Title: A0ABB0MV19 Small ribosomal subunit protein bS6m in Homo sapiens

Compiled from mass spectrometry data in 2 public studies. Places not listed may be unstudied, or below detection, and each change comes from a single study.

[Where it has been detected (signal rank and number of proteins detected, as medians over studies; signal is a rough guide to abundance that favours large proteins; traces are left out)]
  A375R cells  #2100 of 5600 (1 study)

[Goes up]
  CR-1-31-B (10 nM, 36 h) vs DMSO [human A375 melanoma cells]: 1.7-fold (n=4)
  triple-negative breast tumor vs matched adjacent non-tumor tissue [surgically resected breast tissue from patients with triple-negative breast cancer]: 2.8-fold (n=9)